**Mitochondrial Rho GTPase 2 (RHOT2), Homo sapiens (entries 1 to 257 of 772)**

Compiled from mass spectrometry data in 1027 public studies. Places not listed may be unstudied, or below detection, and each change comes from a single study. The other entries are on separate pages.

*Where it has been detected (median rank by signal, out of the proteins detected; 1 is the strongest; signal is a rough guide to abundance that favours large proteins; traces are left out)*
* LGG275 astrocytoma cells — rank 290 of 5300 (1 study)
* JJN-3 cells — rank 570 of 8400 (1 study)
* A375R cells — rank 570 of 5600 (1 study)
* mammary xenograft tumor (Homo sapiens with Mus musculus) — rank 740 of 8100 (1 study)
* NUGC-4 cells — rank 500 of 2300 (1 study)
* N/TERT-1 keratinocytes — rank 900 of 6900 (1 study)
* NCI-H929 cells — rank 1000 of 8500 (1 study)
* D283 Med cells — rank 1100 of 9600 (1 study)
* NCI-H660 cells — rank 1200 of 9500 (1 study)
* proximal tubular epithelial cells — rank 1000 of 6400 (1 study)
* skin tumor — rank 1100 of 6500 (1 study)
* 92-1 cells — rank 720 of 2900 (1 study)
* SU.86.86 cells — rank 1200 of 7900 (1 study)
* SK-MEL-2 cells — rank 1100 of 6600 (1 study)
* acute myeloid leukemia cells — rank 900 of 4300 (1 study)
* HBLAK cells — rank 690 of 2400 (1 study)
* PEO1 cells — rank 1200 of 6300 (1 study)
* VM-Cub-1 cells — rank 740 of 2400 (1 study)
* BT-474 cells — rank 1300 of 7700 (2 studies, 1100 to 1600)
* cardiac microtissue — rank 870 of 3300 (1 study)
* prostate tumor orthograft (Homo sapiens with Mus musculus) — rank 820 of 3000 (1 study)
* transplanted colon organoids — rank 1000 of 4700 (1 study)
* Burkitt lymphoma tumor — rank 1100 of 4900 (1 study)
* MNT-1 cells — rank 1200 of 5800 (2 studies, 1000 to 1400)
* NB1 cells — rank 1400 of 8300 (2 studies, 1400 to 1500)
* low-grade serous ovarian cancer cells — rank 940 of 3400 (1 study)
* UPMM2 cells — rank 890 of 3000 (1 study)
* HUVEC-CS cells — rank 1300 of 5900 (1 study)
* colon goblet cells — rank 1400 of 6800 (1 study)
* SW1710 cells — rank 840 of 2500 (1 study)
* UPMM3 cells — rank 960 of 3200 (1 study)
* LP-1 cells — rank 1500 of 8100 (1 study)
* naive pluripotent stem cells — rank 1100 of 4300 (1 study)
* BE(2)-C cells — rank 1500 of 7400 (1 study)
* MEL202 R625G-DEG cells — rank 1500 of 7900 (1 study)
* MDA-MB-435 cells — rank 790 of 2000 (1 study)
* prostate cancer cells — rank 1600 of 8400 (2 studies, 1300 to 1900)
* pancreas — rank 1400 of 6200 (3 studies, 1100 to 2300)
* MCF7 and T47D cells — rank 1600 of 7400 (1 study)
* MCF7-TR cells — rank 650 of 1300 (1 study)
* K562 cells — rank 1400 of 5900 (23 studies, middle half 1100 to 1600)
* iPSC-derived cardiac cells — rank 1500 of 6800 (1 study)
* Capan-2 cells — rank 1300 of 4900 (1 study)
* induced pluripotent stem cells — rank 1600 of 7300 (17 studies, middle half 1500 to 1900)
* AML cells — rank 1500 of 5800 (4 studies, 1000 to 2600)
* iPSC-derived microglia — rank 1500 of 6500 (3 studies, 440 to 3100)
* TT cells — rank 1700 of 8100 (1 study)
* CD4+ T cells — rank 1700 of 7700 (2 studies, 910 to 2500)
* GSC456 glioblastoma stem cells — rank 1600 of 7000 (1 study)
* KM12 cells — rank 1600 of 6700 (1 study)
* lentoid bodies — rank 1800 of 8700 (1 study)
* QBI-293 cells — rank 1600 of 7000 (1 study)
* KM12SM cells — rank 1600 of 6700 (1 study)
* craniopharyngioma — rank 1200 of 3600 (1 study)
* UPMD2 cells — rank 1100 of 3200 (1 study)
* SH-SY5Y cells — rank 1700 of 7300 (14 studies, middle half 1500 to 2100)
* blood outgrowth endothelial cells — rank 1800 of 8300 (1 study)
* KYSE-270 cells — rank 1800 of 8300 (1 study)
* MD55A3 cells — rank 1800 of 7700 (1 study)
* A673 cells — rank 1600 of 5900 (2 studies, 910 to 2200)
* colon organoids — rank 1500 of 5400 (2 studies, 1400 to 1600)
* 451Lu cells — rank 1300 of 4000 (1 study)
* neural stem cells — rank 1900 of 8400 (2 studies, 1100 to 2600)
* KM12C cells — rank 1700 of 6800 (1 study)
* OPM-2 cells — rank 1800 of 8100 (1 study)
* HCCLM3 cells — rank 1600 of 5800 (1 study)
* SW1463 cells — rank 1900 of 8600 (1 study)
* NT2 cells — rank 1600 of 6100 (2 studies, 1500 to 1800)
* LS1034 cells — rank 1900 of 7900 (1 study)
* SK-N-SH cells — rank 1200 of 3300 (1 study)
* OVCAR-3 cells — rank 2000 of 8700 (2 studies, 1700 to 2300)
* CD8+ CAR-T cells — rank 1700 of 6400 (1 study)
* HepAD38 cells — rank 1400 of 4400 (1 study)
* liver endothelial cells — rank 2000 of 8400 (1 study)
* TIG-3 cells — rank 1700 of 6700 (1 study)
* bile duct — rank 1400 of 4600 (1 study)
* T-REx-293 cells — rank 1800 of 7100 (2 studies, 1600 to 2000)
* HMC3 cells — rank 1900 of 8100 (2 studies, 1500 to 2400)
* MCF-7 cells — rank 1500 of 4700 (27 studies, middle half 1300 to 1700)
* LM3 cells — rank 1600 of 5300 (1 study)
* peripheral blood AML blasts — rank 1600 of 5500 (1 study)
* prostate cancer organoids — rank 1800 of 7100 (1 study)
* aortic endothelial cells — rank 2000 of 8600 (1 study)
* Merkel cell carcinoma xenograft tumor (Homo sapiens with Mus musculus) — rank 2200 of 11000 (1 study)
* medulloblastoma tumor — rank 2000 of 8300 (1 study)
* iPSC-derived cardiomyocytes — rank 1700 of 6000 (7 studies, 850 to 2800)
* SK-N-SH cells (Homo sapiens with Japanese encephalitis virus) — rank 1200 of 3200 (1 study)
* brain endothelial cells — rank 2000 of 8500 (1 study)
* embryonic stem cells — rank 1800 of 7100 (6 studies, 1300 to 3800)
* HSMM-C3 cells — rank 1400 of 4100 (1 study)
* T47D cells — rank 1600 of 5600 (5 studies, 1400 to 4300)
* Patu-T cells — rank 1200 of 2800 (1 study)
* bladder cancer cell lines — rank 1500 of 4900 (1 study)
* cardiac endothelial cells — rank 2000 of 8400 (1 study)
* LNCaP cells — rank 1700 of 6000 (7 studies, 860 to 2200)
* HL-60 cells — rank 1700 of 5500 (4 studies, 1300 to 2400)
* 22Rv1 cells — rank 1600 of 5200 (7 studies, 940 to 1900)
* cultured cancer cells — rank 2000 of 8300 (1 study)
* adrenal gland — rank 1800 of 6300 (3 studies, 1700 to 2300)
* lung endothelial cells — rank 2100 of 8500 (1 study)
* SK-N-SH cells (Homo sapiens with West Nile virus) — rank 1300 of 3200 (1 study)
* medulloblastoma — rank 2000 of 7700 (2 studies, 1900 to 2000)
* glioblastoma primary cells — rank 1300 of 3200 (1 study)
* A375 cells — rank 1800 of 6000 (13 studies, middle half 1600 to 1900)
* SaOS-2 cells — rank 1900 of 7000 (1 study)
* UMRC-2 cells — rank 1100 of 2400 (1 study)
* low-grade serous ovarian carcinoma cell lines — rank 1700 of 5500 (1 study)
* vertebra bone marrow — rank 1700 of 5400 (1 study)
* VL-17A cells — rank 1800 of 6100 (1 study)
* LPS141 cells — rank 1900 of 6600 (1 study)
* Calu-3 cells (Homo sapiens with Severe acute respiratory syndrome coronavirus 2) — rank 2000 of 7400 (3 studies, 1900 to 2300)
* DKFZ-BT40 cells — rank 1800 of 5600 (1 study)
* A549 cells (Homo sapiens with Simian adenovirus Y25 with Severe acute respiratory syndrome coronavirus 2) — rank 1900 of 6400 (1 study)
* SK-N-SH cells (Homo sapiens with Severe acute respiratory syndrome coronavirus 2) — rank 1600 of 4600 (1 study)
* RC-K8 cells — rank 2100 of 7800 (1 study)
* astrocytes (Homo sapiens with Human immunodeficiency virus 1 with Severe acute respiratory syndrome coronavirus 2) — rank 1800 of 5600 (1 study)
* glioma stem cells — rank 2000 of 7000 (3 studies, 2000 to 5100)
* induced hepatocytes — rank 1800 of 5900 (1 study)
* blood platelets — rank 1300 of 3200 (3 studies, 1200 to 2200)
* lung microvascular endothelial cells — rank 1600 of 4600 (1 study)
* RH36 cells — rank 1500 of 4300 (1 study)
* entorhinal cortex — rank 1700 of 4800 (1 study)
* colorectal adenoma — rank 1700 of 5200 (2 studies, 1500 to 1900)
* Flp-In T-REx 293 cells — rank 2200 of 8300 (1 study)
* lung tumor — rank 1800 of 5700 (4 studies, 1500 to 2500)
* kidney — rank 1500 of 3900 (5 studies, 1300 to 1900)
* diffuse intrinsic pontine glioma cells — rank 1200 of 2600 (1 study)
* RD cells — rank 2100 of 7700 (2 studies, 1900 to 2400)
* organotypic epidermis — rank 2000 of 6700 (1 study)
* monocyte-derived macrophages — rank 1800 of 5700 (7 studies, 1200 to 2800)
* differentiated neural progenitor cells — rank 1900 of 5900 (1 study)
* HAP1 cells — rank 2000 of 7100 (11 studies, middle half 1700 to 2200)
* WaGa cells (Homo sapiens with Merkel cell polyomavirus) — rank 1600 of 4200 (1 study)
* astrocytes — rank 1700 of 4800 (2 studies, 1600 to 1800)
* granulosa cells — rank 1600 of 4000 (4 studies, 1400 to 3000)
* Calu-3 cells — rank 2100 of 7400 (2 studies, 2100 to 2200)
* SF188 cells — rank 1300 of 2800 (1 study)
* astrocytes (Homo sapiens with Severe acute respiratory syndrome coronavirus 2) — rank 1800 of 5600 (1 study)
* KGN cells — rank 1700 of 4600 (2 studies, 1600 to 1700)
* OV231 cells — rank 2100 of 7200 (1 study)
* LX-2 cells — rank 2100 of 7300 (2 studies, 1500 to 2700)
* glioblastoma cells — rank 2000 of 6400 (5 studies, 1600 to 2600)
* T2 cells — rank 1700 of 4700 (1 study)
* HaCaT cells — rank 1900 of 5800 (5 studies, 1400 to 3600)
* SD-1 cells — rank 1900 of 5700 (1 study)
* keratinocytes — rank 1600 of 4100 (6 studies, 1200 to 2300)
* primary hepatocytes — rank 1800 of 5400 (2 studies, 1700 to 2000)
* intestinal organoid monolayers (Homo sapiens with microbial community) — rank 2000 of 6300 (1 study)
* A431 cells — rank 2200 of 7900 (3 studies, 1700 to 3500)
* BxPC-3 cells — rank 1500 of 3400 (2 studies, 1400 to 1500)
* gastric tumor tissue — rank 970 of 1500 (1 study)
* OCI-AML3 cells — rank 1700 of 4300 (3 studies, 1500 to 2000)
* kidney tubules — rank 1800 of 5000 (1 study)
* SK-BR-3 cells — rank 1900 of 5600 (3 studies, 1800 to 3200)
* skin organoid epidermis — rank 2100 of 7100 (1 study)
* CA1 region of hippocampus — rank 1900 of 5300 (1 study)
* lung adenocarcinoma cells — rank 2100 of 7100 (2 studies, 1400 to 2900)
* MV4-11 cells — rank 2000 of 6300 (6 studies, 1200 to 2300)
* HEK293 cells — rank 2000 of 6000 (43 studies, middle half 1600 to 2500)
* MOLM-13 cells — rank 1800 of 4800 (4 studies, 1300 to 2300)
* OVCAR-8 cells — rank 2000 of 6300 (2 studies, 1900 to 2200)
* endothelial colony forming cells — rank 2300 of 8300 (1 study)
* PSN1 cells — rank 2400 of 8900 (1 study)
* gastric cancer cell lines — rank 2200 of 7500 (1 study)
* 1BR3-hTERT cells — rank 2200 of 7400 (1 study)
* U2OS cells — rank 1900 of 5200 (18 studies, middle half 1400 to 2300)
* CHLA-266 cells — rank 1300 of 2700 (1 study)
* A549-hACE2 cells — rank 2100 of 6700 (1 study)
* H460 cells — rank 1800 of 4800 (2 studies, 1600 to 2000)
* NCI-H292 cells — rank 2000 of 6000 (1 study)
* HT-29 cells — rank 2200 of 7100 (6 studies, 1000 to 4000)
* SK-N-BE(2) cells — rank 2100 of 6600 (2 studies, 1800 to 2400)
* HepG2 cells — rank 2000 of 5800 (21 studies, middle half 1600 to 2700)
* HUVEC — rank 2100 of 6500 (5 studies, 1800 to 3900)
* cultured adipocytes — rank 2000 of 6000 (1 study)
* amniotic fluid cells — rank 1400 of 2700 (1 study)
* A549-hACE2 cells (Homo sapiens with Severe acute respiratory syndrome coronavirus 2) — rank 2100 of 6700 (1 study)
* MRC-5 cells (Homo sapiens with Simian adenovirus Y25 with Severe acute respiratory syndrome coronavirus 2) — rank 2000 of 5900 (1 study)
* colorectal cancer organoids — rank 2100 of 6200 (3 studies, 1800 to 2600)
* kidney tubulointerstitium — rank 2200 of 6800 (1 study)
* PLB-985 cells — rank 2000 of 5900 (1 study)
* Mono-Mac-6 cells — rank 2000 of 6000 (1 study)
* SIG-M5 cells — rank 2000 of 5800 (1 study)
* LUHMES cells — rank 1800 of 4700 (2 studies, 1700 to 1900)
* EGI-1 cells — rank 2000 of 5800 (1 study)
* MM6 cells — rank 2000 of 5900 (1 study)
* SK-N-BE(2) cells (Homo sapiens with Human alphaherpesvirus 3) — rank 2000 of 5600 (1 study)
* DKFZ-BT66 cells — rank 2000 of 5700 (1 study)
* BT12 cells — rank 1300 of 2400 (1 study)
* ReN-derived astrocytes — rank 1300 of 2300 (1 study)
* hESC-derived organoids — rank 2200 of 7200 (1 study)
* A549 cells — rank 2100 of 6400 (25 studies, middle half 1900 to 2900)
* HEK293 Flp-In cells — rank 2400 of 8400 (1 study)
* olfactory bulb — rank 1500 of 3300 (1 study)
* BJ fibroblasts — rank 1300 of 2500 (1 study)
* NUGC cells — rank 1300 of 2200 (1 study)
* breast tumor — rank 1800 of 4600 (5 studies, 370 to 2200)
* HCT-15 cells — rank 2000 of 5400 (1 study)
* RKO cells — rank 2000 of 5600 (8 studies, middle half 1400 to 2400)
* HT-1080 cells — rank 1800 of 4600 (4 studies, 1300 to 2200)
* THP-1 cells (Homo sapiens with Semliki Forest virus) — rank 1900 of 4900 (1 study)
* MCF10A cells — rank 2100 of 6000 (8 studies, middle half 2000 to 2200)
* kidney endothelial cells — rank 2500 of 8500 (1 study)
* SW1990 cells — rank 2300 of 7000 (1 study)
* SU-DIPGXIII cells — rank 1400 of 2600 (1 study)
* myospheres — rank 1300 of 2500 (1 study)
* enteroids — rank 2200 of 6300 (1 study)
* U-87 MG cells — rank 2400 of 7900 (2 studies, 2100 to 2700)
* pancreatic cancer cells — rank 2200 of 6300 (3 studies, 1800 to 2400)
* hepatocyte spheroids — rank 1500 of 3200 (3 studies, 1400 to 1800)
* KG-1 cells — rank 2100 of 6000 (1 study)
* MEG-01 cells — rank 2300 of 7300 (2 studies, 2100 to 2600)
* iPSC-derived astrocytes — rank 2300 of 6800 (4 studies, 1700 to 3300)
* JHOC-5 cells — rank 2300 of 6900 (2 studies, 2000 to 2600)
* thoracic aorta — rank 2300 of 6800 (1 study)
* THP-1 macrophages — rank 1900 of 4900 (7 studies, 1100 to 2800)
* AsPC-1 cells — rank 2300 of 6700 (1 study)
* QH cells — rank 1600 of 3500 (1 study)
* HPNE cells — rank 2000 of 4900 (1 study)
* vertebra — rank 2100 of 5700 (1 study)
* microglia — rank 2400 of 7200 (1 study)
* MKL-1 cells (Homo sapiens with Merkel cell polyomavirus) — rank 1700 of 3900 (1 study)
* tumor pericytes — rank 2100 of 5600 (1 study)
* iPSC-derived neural cells — rank 2500 of 8300 (1 study)
* OCI-AML5 cells — rank 2100 of 5900 (1 study)
* A-498 cells — rank 2400 of 7400 (1 study)
* OCI-AML2 cells — rank 2000 of 5200 (2 studies, 2000 to 2100)
* right atrium — rank 2000 of 5200 (2 studies, 1500 to 2600)
* iPSC-derived endothelial cells — rank 2300 of 6700 (1 study)
* LS180 cells — rank 2900 of 11000 (1 study)
* kidney tubular epithelial cells — rank 2700 of 9200 (1 study)
* EOL-1 cells — rank 2200 of 5900 (1 study)
* pluripotent stem cells — rank 2100 of 5600 (1 study)
* Panc-1 cells — rank 2300 of 6600 (5 studies, 1800 to 3000)
* MDA-MB-468 cells — rank 2200 of 6200 (4 studies, 2100 to 3400)
* A549 cells (Homo sapiens with Human adenovirus C serotype 5) — rank 2100 of 5600 (1 study)
* HD-MB03 cells — rank 1900 of 4300 (2 studies, 1800 to 1900)
* NT2-D1 cells — rank 2000 of 4800 (1 study)
* intestinal epithelial cell monolayers — rank 2100 of 5500 (1 study)
* peripheral blood leukemia cells — rank 2100 of 5600 (3 studies, 1700 to 2500)
* SK-MEL-28 cells — rank 2400 of 7000 (2 studies, 2100 to 2700)
* KBM-7 cells — rank 2500 of 7500 (1 study)
* PNT1A cells — rank 2100 of 5300 (1 study)
* brainstem organoids — rank 1600 of 3000 (1 study)
* COR-L24 cells — rank 2600 of 8500 (1 study)
* cultured breast cell line — rank 2400 of 6900 (1 study)
* NALM-6 cells — rank 2600 of 8100 (1 study)
* trophoblast stem cells — rank 2100 of 5200 (2 studies, 1500 to 2700)
* 1321N1 cells — rank 3000 of 11000 (1 study)
* exocrine pancreas — rank 2400 of 6700 (1 study)
* cancer-associated fibroblasts — rank 2400 of 6700 (2 studies, 1500 to 3200)
* dermal microvascular endothelial cells — rank 2400 of 6700 (2 studies, 1800 to 2900)
* HepaRG cells — rank 1400 of 2200 (2 studies)
* iPSC-derived myoblasts — rank 2200 of 5700 (1 study)
* MM.1S cells — rank 2300 of 6400 (6 studies, 810 to 3400)
* trophectoderm-like cells — rank 2700 of 8600 (1 study)
* T24 cells — rank 2200 of 5700 (3 studies, 1700 to 3000)